Whole-cell proteome of a Mediterranean seawater isolate of Balneola vulgaris [1-365 of 731]

Balneola vulgaris is a marine bacterium of the Balneolaeota, a phylum recently separated from the Bacteroidetes and little studied at the molecular level. This isolate was recovered from coastal Mediterranean seawater and grown in rich marine broth at 25 °C until the culture turned turbid. Whole-cell pellets were lysed, and the proteins were digested with trypsin and identified by shotgun tandem mass spectrometry. Protein amounts were estimated from spectral counts.

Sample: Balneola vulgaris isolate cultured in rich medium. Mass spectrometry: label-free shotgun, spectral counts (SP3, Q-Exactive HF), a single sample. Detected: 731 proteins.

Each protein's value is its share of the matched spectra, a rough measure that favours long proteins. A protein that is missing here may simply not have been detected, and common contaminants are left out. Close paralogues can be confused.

WP_018126982.1 (TonB-dependent receptor): 1.4%; RNC83623.1 (elongation factor Tu): 1.2%; WP_018126983.1 (RagB/SusD family nutrient uptake outer membrane protein): 1.2%; WP_026167340.1 (DNA-directed RNA polymerase subunit beta'): 1.1%; WP_018128182.1 (elongation factor G): 1%; WP_018128440.1 (DNA-directed RNA polymerase subunit beta): 0.93%; WP_018126828.1: 0.88%; WP_157464790.1 (carboxypeptidase regulatory-like domain-containing protein): 0.86%; WP_018128174.1 (dihydrolipoyl dehydrogenase): 0.85%; WP_018126698.1 (F0F1 ATP synthase subunit alpha): 0.77%; WP_018128253.1 (molecular chaperone DnaK): 0.77%; WP_018127280.1 (hypothetical protein): 0.76%; WP_157464784.1 (zinc-dependent metalloprotease): 0.76%; WP_018126838.1 (M20/M25/M40 family metallo-hydrolase): 0.74%; WP_018127045.1 (chaperonin GroEL): 0.73%; WP_018127924.1 (TonB-dependent receptor): 0.72%; WP_018127416.1 (ADP-forming succinate--CoA ligase subunit beta): 0.64%; WP_018128094.1 (catalase/peroxidase HPI): 0.63%; WP_018127083.1 (TAT-variant-translocated molybdopterin oxidoreductase): 0.59%; WP_018128548.1 (aconitate hydratase AcnA): 0.59%; WP_018126306.1 (zinc-dependent metalloprotease): 0.58%; WP_018128083.1 (hypothetical protein): 0.57%; WP_018126207.1 (polyribonucleotide nucleotidyltransferase): 0.57%.
WP_018128441.1 (50S ribosomal protein L7/L12): 0.55%; WP_018127787.1 (hypothetical protein): 0.54%; WP_018126894.1 (30S ribosomal protein S1): 0.54%; WP_018126253.1 (F0F1 ATP synthase subunit beta): 0.53%; WP_018127780.1 (SusC/RagA family TonB-linked outer membrane protein): 0.53%; WP_018128036.1 (DNA gyrase subunit A): 0.52%; WP_169331273.1 (tetratricopeptide repeat protein): 0.5%; WP_026167206.1 (acyl-CoA dehydrogenase family protein): 0.5%; WP_018128545.1 (30S ribosomal protein S2): 0.49%; WP_026167295.1 (type I glyceraldehyde-3-phosphate dehydrogenase): 0.47%; WP_018126307.1 (alanine dehydrogenase): 0.44%; WP_018127848.1 (fumarate reductase/succinate dehydrogenase flavoprotein subunit): 0.44%; WP_018126860.1 (amidohydrolase family protein): 0.44%; WP_040368069.1 (M1 family metallopeptidase): 0.44%; WP_157464797.1 (glycosyl hydrolase): 0.43%; WP_157464789.1 (acyl-CoA dehydrogenase family protein): 0.43%; WP_018127669.1 (pyruvate dehydrogenase (acetyl-transferring) E1 component subunit alpha): 0.42%; WP_018126798.1 (phosphoenolpyruvate carboxykinase (ATP)): 0.42%; WP_018128544.1 (elongation factor Ts): 0.42%; WP_018127431.1 (2-oxoglutarate dehydrogenase, E2 component, dihydrolipoamide succinyltransferase): 0.42%; WP_018128164.1 (Glu/Leu/Phe/Val dehydrogenase): 0.41%; WP_026167175.1 (insulinase family protein): 0.4%; WP_018127583.1 (hypothetical protein): 0.4%.
WP_018126762.1 (PD40 domain-containing protein): 0.39%; WP_026167350.1 (DNA-directed RNA polymerase subunit alpha): 0.39%; WP_018127909.1 (aminomethyl-transferring glycine dehydrogenase): 0.38%; WP_018128334.1 (trigger factor): 0.38%; WP_040368181.1 (amidohydrolase): 0.38%; WP_018127789.1 (recombinase RecA): 0.37%; WP_026167346.1 (zinc carboxypeptidase): 0.37%; WP_157464741.1 (DUF349 domain-containing protein): 0.36%; WP_018127023.1 (Glu/Leu/Phe/Val dehydrogenase): 0.36%; WP_026167240.1 (preprotein translocase subunit SecA): 0.36%; WP_018126990.1 (phosphoribosylformylglycinamidine synthase subunit PurL): 0.36%; WP_018128020.1 (hypothetical protein): 0.36%; WP_018126862.1 (amidohydrolase family protein): 0.35%; WP_018128583.1 (50S ribosomal protein L5): 0.35%; WP_018126182.1 (tetratricopeptide repeat protein): 0.35%; WP_018126708.1 (IMP dehydrogenase): 0.34%; WP_018128608.1 (hypothetical protein): 0.33%; WP_018126343.1 (methylmalonyl-CoA mutase family protein): 0.32%; WP_018126837.1 (succinate--CoA ligase subunit alpha): 0.32%; WP_018126848.1 (S9 family peptidase): 0.32%; WP_026167245.1 (membrane dipeptidase): 0.32%; WP_018128459.1 (ribonucleoside-diphosphate reductase subunit alpha): 0.32%; WP_018128430.1 (L-glutamate gamma-semialdehyde dehydrogenase): 0.32%.
WP_169331302.1 (elongation factor Tu): 0.31%; WP_018127907.1 (S9 family peptidase): 0.31%; WP_018128191.1 (translational GTPase TypA): 0.3%; WP_018128306.1 (malate dehydrogenase): 0.3%; WP_018128565.1 (tRNA preQ1(34) S-adenosylmethionine ribosyltransferase-isomerase QueA): 0.3%; WP_018128595.1 (50S ribosomal protein L3): 0.29%; WP_018127911.1 (Ig-like domain-containing protein): 0.29%; WP_018127389.1 (OmpA family protein): 0.29%; WP_018128149.1 (hypothetical protein): 0.29%; WP_018128247.1 (PD40 domain-containing protein): 0.28%; WP_040368135.1 (NADH-quinone oxidoreductase subunit D): 0.28%; WP_018127488.1 (DNA polymerase III subunit beta): 0.27%; WP_018128055.1 (30S ribosomal protein S16): 0.27%; WP_157464785.1 (SusC/RagA family TonB-linked outer membrane protein): 0.26%; WP_018127317.1 (adenosylhomocysteinase): 0.26%; WP_018126223.1 (serine hydroxymethyltransferase): 0.26%; WP_018126964.1 (class I fructose-bisphosphate aldolase): 0.26%; WP_018127479.1 (type I DNA topoisomerase): 0.26%; WP_157464749.1 (hypothetical protein): 0.26%; WP_018126935.1 (alpha-ketoacid dehydrogenase subunit alpha/beta): 0.26%; WP_018126523.1 (NADP-dependent isocitrate dehydrogenase): 0.25%; WP_018126936.1 (class II fumarate hydratase): 0.25%; WP_018127135.1 (FAD-dependent oxidoreductase): 0.24%.
WP_169331283.1 (zinc-dependent metalloprotease): 0.24%; WP_018128320.1 (SurA N-terminal domain-containing protein): 0.24%; WP_018127046.1 (co-chaperone GroES): 0.24%; WP_018127532.1 (Glu/Leu/Phe/Val dehydrogenase): 0.24%; WP_018126810.1 (TonB-dependent receptor): 0.24%; WP_040368051.1 (electron transfer flavoprotein subunit beta/FixA family protein): 0.24%; WP_026167198.1 (c-type cytochrome): 0.23%; WP_018128361.1 (TonB-dependent receptor): 0.23%; WP_018127402.1 (TolC family protein): 0.23%; WP_018126450.1 (acetyl-CoA carboxylase biotin carboxylase subunit): 0.23%; WP_018126595.1 (SRPBCC family protein): 0.23%; WP_018128593.1 (50S ribosomal protein L23): 0.23%; WP_018128183.1 (30S ribosomal protein S7): 0.22%; WP_026167176.1 (glycosyl hydrolase): 0.22%; WP_018128443.1 (50S ribosomal protein L1): 0.22%; WP_018127667.1 (pyruvate dehydrogenase complex dihydrolipoamide acetyltransferase): 0.22%; WP_018126435.1 (Fe-S cluster assembly ATPase SufC): 0.22%; WP_018126785.1 (hypothetical protein): 0.22%; WP_018127400.1 (efflux RND transporter permease subunit): 0.22%; WP_018127427.1 (HlyD family efflux transporter periplasmic adaptor subunit): 0.22%; WP_018128035.1 (DNA topoisomerase (ATP-hydrolyzing) subunit B): 0.22%; WP_018127530.1 (TonB-dependent receptor): 0.22%; WP_018127381.1 (M28 family peptidase): 0.22%.
WP_018127424.1 (dipeptidase): 0.22%; WP_018128181.1 (GTP-binding protein, partial): 0.21%; WP_018127372.1 (isoleucine--tRNA ligase): 0.21%; WP_018126309.1 (lysine--tRNA ligase): 0.21%; WP_018128547.1 (50S ribosomal protein L13): 0.21%; WP_018127150.1 (50S ribosomal protein L21): 0.21%; WP_018126953.1 (aminotransferase class I/II-fold pyridoxal phosphate-dependent enzyme): 0.21%; WP_018126358.1 (threonine--tRNA ligase): 0.21%; WP_018128571.1 (30S ribosomal protein S4): 0.21%; WP_018126898.1 (ATP-dependent Clp protease ATP-binding subunit): 0.21%; WP_018128581.1 (30S ribosomal protein S8): 0.2%; WP_018127500.1 (glycogen/starch synthase): 0.2%; WP_018126891.1 (MoxR family ATPase): 0.2%; WP_018128107.1 (M28 family peptidase): 0.2%; WP_018126485.1 (Fe(3+) ABC transporter substrate-binding protein): 0.2%; WP_018126992.1 (LemA family protein): 0.2%; WP_018128442.1 (50S ribosomal protein L10): 0.2%; WP_018126612.1 ((2Fe-2S)-binding protein): 0.2%; WP_018127134.1 (electron transfer flavoprotein subunit alpha/FixB family protein): 0.2%; WP_018126641.1 (translation initiation factor IF-2): 0.2%; WP_018128592.1 (50S ribosomal protein L2): 0.2%; WP_018126787.1 (leucine--tRNA ligase): 0.2%; WP_018126434.1 (Fe-S cluster assembly protein SufD): 0.2%.
WP_018127779.1 (RagB/SusD family nutrient uptake outer membrane protein): 0.2%; WP_018127169.1 (acyl-CoA carboxylase subunit beta): 0.2%; WP_018126745.1 (hypothetical protein): 0.2%; WP_018128590.1 (50S ribosomal protein L22): 0.2%; WP_018127006.1 (amidohydrolase): 0.2%; WP_018128054.1 (signal recognition particle protein): 0.19%; WP_018128572.1 (30S ribosomal protein S11): 0.19%; WP_040368068.1 (S9 family peptidase): 0.19%; WP_018127158.1 (acetyl-CoA C-acyltransferase): 0.19%; WP_018126655.1 (FAD-dependent oxidoreductase): 0.18%; WP_018128578.1 (30S ribosomal protein S5): 0.18%; WP_018128594.1 (50S ribosomal protein L4): 0.18%; WP_018127668.1 (pyruvate dehydrogenase complex E1 component subunit beta): 0.18%; WP_018126876.1 (50S ribosomal protein L9): 0.18%; WP_018127027.1 (hypothetical protein): 0.18%; WP_018128569.1 (50S ribosomal protein L17): 0.18%; WP_018127272.1 (hypothetical protein): 0.18%; WP_018127008.1 (CTP synthase): 0.18%; WP_018128294.1 (DNA helicase RecQ): 0.18%; WP_018128492.1 (hypothetical protein): 0.18%; WP_018126642.1 (transcription termination/antitermination protein NusA): 0.18%; WP_018127273.1 (glutamate--tRNA ligase): 0.18%; WP_018127401.1 (efflux RND transporter periplasmic adaptor subunit): 0.18%.
WP_018128546.1 (30S ribosomal protein S9): 0.17%; WP_018126232.1 (TolC family protein): 0.17%; WP_018127529.1 (RagB/SusD family nutrient uptake outer membrane protein): 0.17%; WP_026167285.1 (energy-dependent translational throttle protein EttA): 0.17%; WP_018126868.1 (ATP-dependent zinc metalloprotease FtsH): 0.17%; WP_018127025.1 (thioredoxin): 0.17%; WP_018128584.1 (50S ribosomal protein L24): 0.17%; WP_018128230.1 (S9 family peptidase): 0.17%; WP_018127215.1 (polyisoprenoid-binding protein): 0.17%; WP_018126770.1 (vitamin B12-dependent ribonucleotide reductase): 0.17%; WP_018126556.1 (aldehyde dehydrogenase family protein): 0.17%; WP_018128536.1 (phosphopyruvate hydratase): 0.17%; WP_018126873.1 (MotA/TolQ/ExbB proton channel family protein): 0.16%; WP_018128296.1 (carbamoyl-phosphate synthase large subunit): 0.16%; WP_018128586.1 (30S ribosomal protein S17): 0.16%; WP_018128394.1 (protease modulator HflC): 0.16%; WP_018127631.1 (Rne/Rng family ribonuclease): 0.16%; WP_157464760.1 (prolyl oligopeptidase family serine peptidase): 0.16%; RNC83622.1 (30S ribosomal protein S10): 0.16%; WP_157464688.1 (16S rRNA (cytosine(967)-C(5))-methyltransferase RsmB): 0.16%; WP_018128302.1 (hypothetical protein): 0.15%; WP_157464764.1 (acetyl-CoA carboxylase biotin carboxylase subunit): 0.15%; WP_018128400.1 (superoxide dismutase): 0.15%.
WP_018127908.1 (M20/M25/M40 family metallo-hydrolase): 0.15%; WP_018127189.1 (ATP-dependent chaperone ClpB): 0.15%; WP_018127181.1 (protein translocase subunit SecD): 0.15%; WP_018127759.1 (dihydroorotase): 0.15%; WP_018128223.1 (glycine--tRNA ligase): 0.15%; WP_018126446.1 (methionine--tRNA ligase): 0.15%; WP_018126241.1 (endopeptidase La): 0.15%; WP_018128403.1 (aspartate--tRNA ligase): 0.15%; WP_018126526.1 (acyl-CoA carboxylase subunit beta): 0.15%; WP_018128580.1 (50S ribosomal protein L6): 0.15%; WP_018128332.1 (ATP-dependent Clp protease ATP-binding subunit ClpX): 0.15%; WP_018128285.1 (acetyl-CoA carboxylase carboxyltransferase subunit alpha): 0.15%; WP_018127178.1 (adenylosuccinate synthase): 0.15%; WP_018126697.1 (ATP synthase F1 subunit gamma): 0.15%; WP_018128241.1 (50S ribosomal protein L25): 0.15%; WP_026167273.1 (succinate dehydrogenase/fumarate reductase iron-sulfur subunit): 0.15%; WP_040368369.1 (3-hydroxybutyryl-CoA dehydrogenase, partial): 0.15%; WP_018127634.1 (S41 family peptidase): 0.15%; WP_018127432.1 (PLP-dependent transferase): 0.15%; WP_040368059.1 (hypothetical protein): 0.15%; WP_018128573.1 (30S ribosomal protein S13): 0.15%; WP_169331275.1 (M14 family metallopeptidase): 0.15%; WP_018127371.1 (TraR/DksA C4-type zinc finger protein): 0.14%.
WP_018127670.1 (alanine--tRNA ligase): 0.14%; WP_018126827.1 (M3 family oligoendopeptidase): 0.14%; WP_018127609.1 (RNA-binding transcriptional accessory protein): 0.14%; WP_018128409.1 (proline--tRNA ligase): 0.14%; WP_018127202.1 (amidophosphoribosyltransferase): 0.14%; WP_018127803.1 (OmpH family outer membrane protein): 0.14%; WP_018126611.1 (NADH-quinone oxidoreductase subunit NuoF): 0.14%; WP_018127223.1 (glutamine--fructose-6-phosphate transaminase (isomerizing)): 0.14%; WP_026167129.1 (PD40 domain-containing protein): 0.14%; WP_071594812.1 (tRNA (N6-isopentenyl adenosine(37)-C2)-methylthiotransferase MiaB): 0.14%; WP_026167270.1 (bifunctional phosphoribosylaminoimidazolecarboxamide formyltransferase/IMP cyclohydrolase): 0.13%; WP_018127263.1 (TonB-dependent receptor): 0.13%; WP_018126413.1 (NADH-quinone oxidoreductase subunit I): 0.13%; WP_018126995.1 (PLP-dependent transferase): 0.13%; WP_018127825.1 (2,3,4,5-tetrahydropyridine-2,6-dicarboxylate N-succinyltransferase): 0.13%; WP_018128030.1 (tyrosine--tRNA ligase): 0.13%; WP_018127249.1 (cell division protein FtsA): 0.13%; WP_018126878.1 (30S ribosomal protein S6): 0.13%; WP_018128518.1 (DUF2911 domain-containing protein): 0.13%; WP_018127982.1 (response regulator transcription factor): 0.13%; WP_018128233.1 (aldehyde dehydrogenase family protein): 0.13%; WP_018128582.1 (30S ribosomal protein S14): 0.12%; WP_018127085.1 (DUF3341 domain-containing protein): 0.12%.
WP_018127179.1 (STAS domain-containing protein): 0.12%; WP_018126412.1 (ribosome biogenesis GTPase Der): 0.12%; WP_026167124.1 (FKBP-type peptidyl-prolyl cis-trans isomerase): 0.12%; WP_018127413.1 (aspartate carbamoyltransferase catalytic subunit): 0.12%; WP_018127949.1 (elongation factor 4): 0.12%; WP_018128460.1 (ribonucleotide-diphosphate reductase subunit beta): 0.12%; WP_018127954.1 (ATP phosphoribosyltransferase): 0.12%; WP_018128585.1 (50S ribosomal protein L14): 0.12%; WP_018127806.1 (outer membrane protein assembly factor BamA): 0.12%; WP_018127729.1 (adenylosuccinate lyase): 0.12%; WP_018127910.1 (hypothetical protein): 0.12%; WP_018126436.1 (Fe-S cluster assembly protein SufB): 0.11%; WP_018128589.1 (30S ribosomal protein S3): 0.11%; WP_026167220.1 (RagB/SusD family nutrient uptake outer membrane protein): 0.11%; WP_026167190.1 (nucleoside-diphosphate kinase): 0.11%; WP_157464736.1 (thioredoxin-disulfide reductase): 0.11%; WP_018127724.1 (glutamine synthetase beta-grasp domain-containing protein): 0.11%; WP_018126355.1 (50S ribosomal protein L20): 0.11%; WP_018127261.1 (PD40 domain-containing protein): 0.11%; WP_018128058.1 (50S ribosomal protein L19): 0.11%; WP_018128395.1 (FtsH protease activity modulator HflK): 0.11%; WP_018127151.1 (50S ribosomal protein L27): 0.11%; WP_018127219.1 (isocitrate/isopropylmalate dehydrogenase family protein): 0.11%.
WP_018128049.1 (enoyl-ACP reductase): 0.11%; WP_018128240.1 (ribose-phosphate pyrophosphokinase): 0.11%; WP_026167108.1 (transketolase): 0.11%; WP_040368445.1 (hypothetical protein): 0.11%; WP_018127485.1 (arginine--tRNA ligase): 0.11%; WP_018127332.1 (methylmalonyl-CoA mutase): 0.11%; WP_018127590.1 (ferrochelatase): 0.11%; WP_018126254.1 (ATP synthase F1 subunit epsilon): 0.11%; WP_026167189.1 (hypothetical protein): 0.11%; WP_018126656.1 (DUF1446 domain-containing protein): 0.11%; WP_018126653.1 (ribonuclease Z): 0.11%; WP_018126291.1 (beta-ketoacyl-ACP synthase II): 0.11%; WP_018127035.1 (hypothetical protein): 0.11%; WP_018126741.1 (TonB-dependent receptor): 0.11%; WP_018126651.1 (proline dehydrogenase family protein): 0.11%; WP_018126426.1 (outer membrane protein assembly factor BamD): 0.11%; WP_018126998.1 (acyl-CoA dehydrogenase): 0.11%; WP_018128009.1 (3-oxoadipyl-CoA thiolase): 0.11%; WP_040368426.1 (integration host factor subunit beta): 0.1%; WP_157464761.1 (valine--tRNA ligase): 0.1%; WP_018126967.1 (serine--tRNA ligase): 0.1%; WP_018126191.1 (flavodoxin-dependent (E)-4-hydroxy-3-methylbut-2-enyl-diphosphate synthase): 0.1%; WP_018126209.1 (asparagine--tRNA ligase): 0.1%.
WP_018126700.1 (F0F1 ATP synthase subunit B): 0.1%; WP_018127998.1 (M24 family metallopeptidase): 0.1%; WP_018126432.1 (NifU family protein): 0.1%; WP_018126978.1 (pyruvate kinase): 0.1%; WP_018128587.1 (50S ribosomal protein L29): 0.1%; WP_018126961.1 (30S ribosomal protein S21): 0.1%; WP_018127893.1 (MBL fold metallo-hydrolase): 0.1%; WP_018127796.1 (rod shape-determining protein): 0.1%; WP_018127441.1 (pyridoxal phosphate-dependent aminotransferase family protein): 0.1%; WP_018127200.1 (phosphoglycerate dehydrogenase): 0.1%; WP_018126921.1 (hypothetical protein): 0.1%; WP_018128101.1 (methionine adenosyltransferase): 0.1%; WP_018126985.1 (ornithine--oxo-acid transaminase): 0.1%; WP_018127418.1 (N-acetyl-alpha-D-glucosaminyl L-malate synthase BshA): 0.1%; WP_018127737.1 (phosphoglycerate kinase): 0.1%; WP_157464692.1 (alkaline phosphatase): 0.1%; WP_018128034.1 (50S ribosomal protein L28): 0.1%; WP_018128360.1 (RagB/SusD family nutrient uptake outer membrane protein): 0.1%; WP_018126645.1 (class 1 fructose-bisphosphatase): 0.094%; WP_018128577.1 (50S ribosomal protein L15): 0.094%; WP_018127855.1 (phosphoglucosamine mutase): 0.094%; WP_018127090.1 (cytochrome c oxidase subunit II): 0.094%; WP_018126973.1 (50S ribosomal protein L31): 0.094%.
WP_018128444.1 (50S ribosomal protein L11): 0.094%; WP_018127733.1 (single-stranded DNA-binding protein): 0.094%; WP_018128153.1 (hypothetical protein): 0.094%; WP_018127493.1 (phosphoribosylformylglycinamidine synthase subunit PurQ): 0.094%; WP_018128432.1 (fructose-6-phosphate aldolase): 0.094%; WP_018126478.1 (DUF2723 domain-containing protein): 0.094%; WP_018128070.1 (phosphoribosylformylglycinamidine cyclo-ligase): 0.094%; WP_026167255.1 (GTP cyclohydrolase I FolE): 0.094%; WP_018127059.1 (M20/M25/M40 family metallo-hydrolase): 0.094%; WP_018128000.1 (1,2-phenylacetyl-CoA epoxidase subunit A): 0.094%; WP_018128236.1 (DUF3078 domain-containing protein): 0.094%; WP_026167265.1 (PspA/IM30 family protein): 0.094%; WP_018126443.1 (transcription elongation factor GreA): 0.094%; WP_018126731.1 (carboxypeptidase): 0.094%; WP_018127368.1 (3,4-dihydroxy-2-butanone-4-phosphate synthase): 0.094%; WP_018127826.1 (4-hydroxy-tetrahydrodipicolinate synthase): 0.094%; WP_018127750.1 (orotate phosphoribosyltransferase): 0.094%; WP_018128256.1 (tetratricopeptide repeat protein): 0.094%; WP_018126772.1 (efflux RND transporter periplasmic adaptor subunit): 0.094%; WP_018126206.1 (30S ribosomal protein S15): 0.094%; WP_018126301.1 (Trk system potassium transporter TrkA): 0.094%; WP_018126361.1 (redox-regulated ATPase YchF): 0.094%; WP_018126705.1 (polymer-forming cytoskeletal protein): 0.094%.
WP_018127483.1 (AMP nucleosidase): 0.094%; WP_018128401.1 (Si-specific NAD(P)(+) transhydrogenase): 0.094%; WP_018127425.1 (TolC family protein): 0.085%; WP_018126607.1 (NADH-quinone oxidoreductase subunit NuoB): 0.085%; WP_018126452.1 (glutamine-hydrolyzing GMP synthase): 0.085%; WP_018126390.1 (Flp pilus assembly complex ATPase component TadA): 0.085%; WP_018126339.1 (penicillin-binding protein activator LpoB): 0.085%; WP_018127480.1 (redoxin domain-containing protein): 0.085%; WP_018127672.1 (hypothetical protein): 0.085%; WP_018128470.1 (transporter): 0.085%; WP_018128588.1 (50S ribosomal protein L16): 0.085%; WP_018126986.1 (L-lysine 6-transaminase): 0.085%; WP_018126356.1 (50S ribosomal protein L35): 0.085%; WP_018126699.1 (ATP synthase F1 subunit delta): 0.085%; WP_018126711.1 (bifunctional methylenetetrahydrofolate dehydrogenase/methenyltetrahydrofolate cyclohydrolase FolD): 0.085%; WP_018127595.1 (uroporphyrinogen decarboxylase): 0.085%; WP_018128021.1 (histidinol-phosphate transaminase): 0.085%; WP_018126353.1 (phenylalanine--tRNA ligase subunit beta): 0.085%; WP_018127739.1 (cysteine desulfurase): 0.085%; WP_018127769.1 (ATP-binding protein): 0.085%; WP_018127939.1 (universal stress protein): 0.085%; WP_018126279.1 (transglycosylase domain-containing protein): 0.085%; WP_018126287.1 (ketoacyl-ACP synthase III): 0.085%.
WP_018126482.1 (S8 family serine peptidase): 0.085%; WP_018127100.1 (SLBB domain-containing protein): 0.085%; WP_018127867.1 (3-hydroxyacyl-ACP dehydratase FabZ): 0.085%; WP_040368442.1 (phenylacetic acid degradation bifunctional protein PaaZ): 0.085%; WP_157464824.1 (YicC family protein): 0.085%; WP_157464851.1 (DUF2911 domain-containing protein): 0.085%; WP_018128445.1 (transcription termination/antitermination factor NusG): 0.085%; WP_018126805.1 (RNA-binding protein): 0.085%; WP_018128033.1 (DUF4295 family protein): 0.077%; WP_018127346.1 (hypothetical protein): 0.077%; WP_018127084.1 (polysulfide reductase NrfD): 0.077%; WP_018128591.1 (30S ribosomal protein S19): 0.077%; WP_018128184.1 (30S ribosomal protein S12): 0.077%; WP_018128215.1 (aspartate kinase): 0.077%; WP_018128243.1 (sodium-translocating pyrophosphatase): 0.077%; WP_018128254.1 (Hsp20/alpha crystallin family protein): 0.077%; WP_018127139.1 (acyl-CoA dehydrogenase): 0.077%; WP_018127247.1 (UDP-N-acetylmuramate--L-alanine ligase): 0.077%; WP_018127598.1 (glutamate-1-semialdehyde 2,1-aminomutase): 0.077%; WP_018126393.1 (type II and III secretion system protein): 0.077%.

Alongside the usual abundant housekeeping proteins (elongation factors Tu and G, RNA polymerase subunits, DnaK and GroEL, ATP synthase), the top of the list holds TonB-dependent receptors and SusC/RagA–SusD/RagB outer membrane nutrient-uptake proteins. These uptake systems are characteristic of Bacteroidetes-related bacteria that import polysaccharides and other large nutrients. Several secreted-type metalloproteases and peptidases also rank high, in keeping with a heterotroph feeding on peptides in rich medium.